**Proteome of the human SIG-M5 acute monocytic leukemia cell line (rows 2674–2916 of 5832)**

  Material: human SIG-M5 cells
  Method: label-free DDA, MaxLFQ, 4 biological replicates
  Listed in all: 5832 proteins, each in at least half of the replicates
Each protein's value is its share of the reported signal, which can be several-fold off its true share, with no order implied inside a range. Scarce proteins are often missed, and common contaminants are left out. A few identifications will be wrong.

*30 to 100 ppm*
  ACSF3 Malonate--CoA ligase ACSF3, mitochondrial
  ADD1 Alpha-adducin
  ADPRS ADP-ribosylhydrolase ARH3
  ALDH3A2 Aldehyde dehydrogenase family 3 member A2
  ALDH6A1 Methylmalonate-semialdehyde/malonate-semialdehyde dehydrogenase [acylating], mitochondrial
  ALG1 Chitobiosyldiphosphodolichol beta-mannosyltransferase
  ALG5 Dolichyl-phosphate beta-glucosyltransferase
  AMPD2 AMP deaminase 2
  APOBEC3C DNA dC->dU-editing enzyme APOBEC-3C
  ARAP1 Arf-GAP with Rho-GAP domain, ANK repeat and PH domain-containing protein 1
  ARF5 ADP-ribosylation factor 5
  ARFIP1 Arfaptin-1
  ARHGEF18 Rho guanine nucleotide exchange factor 18
  ARL6IP4 ADP-ribosylation factor-like protein 6-interacting protein 4
  ARMC1 Armadillo repeat-containing protein 1
  ARMC8 Armadillo repeat-containing protein 8
  ARRB2 Beta-arrestin-2
  ASF1B Histone chaperone ASF1B
  ASS1 Argininosuccinate synthase
  ATP6V0A2 V-type proton ATPase 116 kDa subunit a 2
  ATP6V0D1 V-type proton ATPase subunit d 1
  ATP6V1F V-type proton ATPase subunit F
  ATRIP ATR-interacting protein
  ATXN2 Ataxin-2
  AURKB Aurora kinase B
  BAG3 BAG family molecular chaperone regulator 3
  BAG5 BAG family molecular chaperone regulator 5
  BRI3BP BRI3-binding protein
  BRK1 Protein BRICK1
  C19orf25 UPF0449 protein C19orf25
  CAPN2 Calpain-2 catalytic subunit
  CASP3 Caspase-3
  CC2D1A Coiled-coil and C2 domain-containing protein 1A
  CCDC93 Coiled-coil domain-containing protein 93
  CD47 Leukocyte surface antigen CD47
  CDC23 Cell division cycle protein 23 homolog
  CDH13 Cadherin-13
  CGGBP1 CGG triplet repeat-binding protein 1
  CHAF1A Chromatin assembly factor 1 subunit A
  CHCHD5 Coiled-coil-helix-coiled-coil-helix domain-containing protein 5
  CHMP7 Charged multivesicular body protein 7
  CHRAC1 Chromatin accessibility complex protein 1
  CKS1B Cyclin-dependent kinases regulatory subunit 1
  CMAS N-acylneuraminate cytidylyltransferase
  CMSS1 Protein CMSS1
  CNOT3 CCR4-NOT transcription complex subunit 3
  COA4 Cytochrome c oxidase assembly factor 4 homolog, mitochondrial
  COPS8 COP9 signalosome complex subunit 8
  CTBP2 C-terminal-binding protein 2
  CTSA Lysosomal protective protein
  CUL5 Cullin-5
  CWC15 Spliceosome-associated protein CWC15 homolog
  CYB5R1 NADH-cytochrome b5 reductase 1
  CYFIP2 Cytoplasmic FMR1-interacting protein 2
  CYP51A1 Lanosterol 14-alpha demethylase
  DCP1A mRNA-decapping enzyme 1A
  DDX55 ATP-dependent RNA helicase DDX55
  DENND3 DENN domain-containing protein 3
  DENND4A C-myc promoter-binding protein
  DHRS7B Dehydrogenase/reductase SDR family member 7B
  DNAJB12 DnaJ homolog subfamily B member 12
  DNAJB6 DnaJ homolog subfamily B member 6
  DRAP1 Dr1-associated corepressor
  DTD1 D-aminoacyl-tRNA deacylase 1
  DUSP23 Dual specificity protein phosphatase 23
  DUSP3 Dual specificity protein phosphatase 3
  DYNC2H1 Cytoplasmic dynein 2 heavy chain 1
  EHHADH Peroxisomal bifunctional enzyme
  EIF2AK2 Interferon-induced, double-stranded RNA-activated protein kinase
  EIF4A2 Eukaryotic initiation factor 4A-II
  EIPR1 EARP and GARP complex-interacting protein 1
  ELP2 Elongator complex protein 2
  EMC8 ER membrane protein complex subunit 8
  ERCC2 General transcription and DNA repair factor IIH helicase subunit XPD
  ERGIC3 Endoplasmic reticulum-Golgi intermediate compartment protein 3
  ETV6 Transcription factor ETV6
  EVI2B Protein EVI2B
  EXOC7 Exocyst complex component 7
  EXOSC2 Exosome complex component RRP4
  EXOSC3 Exosome complex component RRP40
  EXOSC5 Exosome complex component RRP46
  FASTKD2 FAST kinase domain-containing protein 2, mitochondrial
  FASTKD5 FAST kinase domain-containing protein 5, mitochondrial
  FOCAD Focadhesin
  FTO Alpha-ketoglutarate-dependent dioxygenase FTO
  FXN Frataxin, mitochondrial
  GADD45GIP1 Large ribosomal subunit protein mL64
  GALNT1 Polypeptide N-acetylgalactosaminyltransferase 1
  GCLM Glutamate--cysteine ligase regulatory subunit
  GGA2 ADP-ribosylation factor-binding protein GGA2
  GOLM1 Golgi membrane protein 1
  GTF2E1 General transcription factor IIE subunit 1
  GTF3C2 General transcription factor 3C polypeptide 2
  HAX1 HCLS1-associated protein X-1
  HERC4 Probable E3 ubiquitin-protein ligase HERC4
  HEXIM1 Protein HEXIM1
  HINT2 Adenosine 5'-monophosphoramidase HINT2
  HIRIP3 HIRA-interacting protein 3
  IFI16 Gamma-interferon-inducible protein 16
  IMP3 U3 small nucleolar ribonucleoprotein protein IMP3
  INCENP Inner centromere protein
  INPPL1 Phosphatidylinositol 3,4,5-trisphosphate 5-phosphatase 2
  INTS4 Integrator complex subunit 4
  IRAK3 Interleukin-1 receptor-associated kinase 3
  ITGA5 Integrin alpha-5
  KNTC1 Kinetochore-associated protein 1
  KPNA6 Importin subunit alpha-7
  KRI1 Protein KRI1 homolog
  KYAT3 Kynurenine--oxoglutarate transaminase 3
  LAMTOR3 Ragulator complex protein LAMTOR3
  LCP2 Lymphocyte cytosolic protein 2
  LRRC8D Volume-regulated anion channel subunit LRRC8D
  LSS Lanosterol synthase
  LYPLAL1 Lysophospholipase-like protein 1
  LZIC Protein LZIC
  MAPRE2 Microtubule-associated protein RP/EB family member 2
  MARS2 Methionine--tRNA ligase, mitochondrial
  MBOAT7 Membrane-bound acylglycerophosphatidylinositol O-acyltransferase MBOAT7
  MED1 Mediator of RNA polymerase II transcription subunit 1
  MESD LRP chaperone MESD
  MFSD10 Major facilitator superfamily domain-containing protein 10
  MIA2 Melanoma inhibitory activity protein 2
  MLH1 DNA mismatch repair protein Mlh1
  MMAB Corrinoid adenosyltransferase MMAB
  MPI Mannose-6-phosphate isomerase
  MRM1 rRNA methyltransferase 1, mitochondrial
  MRM3 rRNA methyltransferase 3, mitochondrial
  MRPL18 Large ribosomal subunit protein uL18m
  MRPL41 Large ribosomal subunit protein mL41
  MRPL42 Large ribosomal subunit protein mL42
  MRPS15 Small ribosomal subunit protein uS15m
  MRPS28 Small ribosomal subunit protein bS1m
  MRPS6 Small ribosomal subunit protein bS6m
  MSH3 DNA mismatch repair protein Msh3
  MSRA Mitochondrial peptide methionine sulfoxide reductase
  NBAS NBAS subunit of NRZ tethering complex
  NCBP3 Nuclear cap-binding protein subunit 3
  NCDN Neurochondrin
  NDUFAF3 NADH dehydrogenase [ubiquinone] 1 alpha subcomplex assembly factor 3
  NDUFB4 NADH dehydrogenase [ubiquinone] 1 beta subcomplex subunit 4
  NDUFS5 NADH dehydrogenase [ubiquinone] iron-sulfur protein 5
  NEK7 Serine/threonine-protein kinase Nek7
  NELFCD Negative elongation factor C/D
  NLE1 Notchless protein homolog 1
  NOP53 Ribosome biogenesis protein NOP53
  NSD3 Histone-lysine N-methyltransferase NSD3
  NT5DC2 5'-nucleotidase domain-containing protein 2
  NTMT1 N-terminal Xaa-Pro-Lys N-methyltransferase 1
  ORC2 Origin recognition complex subunit 2
  OTUD6B Deubiquitinase OTUD6B
  OVCA2 Esterase OVCA2
  PCCB Propionyl-CoA carboxylase beta chain, mitochondrial
  PEA15 Astrocytic phosphoprotein PEA-15
  PELO Protein pelota homolog
  PEX14 Peroxisomal membrane protein PEX14
  PHAX Phosphorylated adapter RNA export protein
  PHIP PH-interacting protein
  PHRF1 PHD and RING finger domain-containing protein 1
  PI4KA Phosphatidylinositol 4-kinase alpha
  PIK3C3 Phosphatidylinositol 3-kinase catalytic subunit type 3
  PIK3CG Phosphatidylinositol 4,5-bisphosphate 3-kinase catalytic subunit gamma isoform
  PINX1 PIN2/TERF1-interacting telomerase inhibitor 1
  PITPNA Phosphatidylinositol transfer protein alpha isoform
  PLOD3 Multifunctional procollagen lysine hydroxylase and glycosyltransferase LH3
  PLXNA1 Plexin-A1
  POLA2 DNA polymerase alpha subunit B
  POLR1E DNA-directed RNA polymerase I subunit RPA49
  POLR1G DNA-directed RNA polymerase I subunit RPA34
  POLR3A DNA-directed RNA polymerase III subunit RPC1
  PPIL3 Peptidyl-prolyl cis-trans isomerase-like 3
  PPM1F Protein phosphatase 1F
  PPP1R14B Protein phosphatase 1 regulatory subunit 14B
  PPP4C Serine/threonine-protein phosphatase 4 catalytic subunit
  PRCP Lysosomal Pro-X carboxypeptidase
  PRKRA Interferon-inducible double-stranded RNA-dependent protein kinase activator A
  PRPF38A Pre-mRNA-splicing factor 38A
  PTTG1IP Pituitary tumor-transforming gene 1 protein-interacting protein
  RABEP1 Rab GTPase-binding effector protein 1
  RABL6 Rab-like protein 6
  RAD23A UV excision repair protein RAD23 homolog A
  RANBP9 Ran-binding protein 9
  RASA1 Ras GTPase-activating protein 1
  RBM19 Probable RNA-binding protein 19
  REPS1 RalBP1-associated Eps domain-containing protein 1
  RETSAT All-trans-retinol 13,14-reductase
  REXO4 RNA exonuclease 4
  RILPL2 RILP-like protein 2
  RLIG1 RNA ligase 1
  RMC1 Regulator of MON1-CCZ1 complex
  RMDN1 Regulator of microtubule dynamics protein 1
  RNF113A E3 ubiquitin-protein ligase RNF113A
  RNF126 E3 ubiquitin-protein ligase RNF126
  RP2 Protein XRP2
  RRP8 Ribosomal RNA-processing protein 8
  RSF1 Remodeling and spacing factor 1
  RTTN Rotatin
  SCLY Selenocysteine lyase
  SERF2 Small EDRK-rich factor 2
  SLFN11 Schlafen family member 11
  SMAD3 Mothers against decapentaplegic homolog 3
  SMAP2 Stromal membrane-associated protein 2
  SMC5 Structural maintenance of chromosomes protein 5
  SNAP29 Synaptosomal-associated protein 29
  SNX12 Sorting nexin-12
  SPR Sepiapterin reductase
  SREK1 Splicing regulatory glutamine/lysine-rich protein 1
  STK24 Serine/threonine-protein kinase 24
  STX4 Syntaxin-4
  SYAP1 Synapse-associated protein 1
  TACO1 Translational activator of cytochrome c oxidase 1
  TBK1 Serine/threonine-protein kinase TBK1
  TERF2 Telomeric repeat-binding factor 2
  TESC Calcineurin B homologous protein 3
  TEX264 Testis-expressed protein 264
  THOC7 THO complex subunit 7
  TM9SF4 Transmembrane 9 superfamily member 4
  TMA16 Translation machinery-associated protein 16
  TMED4 Transmembrane emp24 domain-containing protein 4
  TNKS1BP1 182 kDa tankyrase-1-binding protein
  TNPO2 Transportin-2
  TRA2A Transformer-2 protein homolog alpha
  TRAF2 TNF receptor-associated factor 2
  TRMT1 tRNA (guanine(26)-N(2))-dimethyltransferase
  TTC27 Tetratricopeptide repeat protein 27
  UBE2E2 Ubiquitin-conjugating enzyme E2 E2
  UBE2Z Ubiquitin-conjugating enzyme E2 Z
  UBE3C Ubiquitin-protein ligase E3C
  USP47 Ubiquitin carboxyl-terminal hydrolase 47
  USP8 Ubiquitin carboxyl-terminal hydrolase 8
  UTP25 U3 small nucleolar RNA-associated protein 25 homolog
  VPS13A Intermembrane lipid transfer protein VPS13A
  VPS16 Vacuolar protein sorting-associated protein 16 homolog
  VPS18 Vacuolar protein sorting-associated protein 18 homolog
  VPS33A Vacuolar protein sorting-associated protein 33A
  VPS4A Vacuolar protein sorting-associated protein 4A
  VWA8 von Willebrand factor A domain-containing protein 8
  WASF2 Actin-binding protein WASF2
  WTAP Pre-mRNA-splicing regulator WTAP
  XRN1 5'-3' exoribonuclease 1
  ZC3H13 Zinc finger CCCH domain-containing protein 13
  ZMYM2 Zinc finger MYM-type protein 2
  ZMYND8 MYND-type zinc finger-containing chromatin reader ZMYND8
  ZNF143 Zinc finger protein 143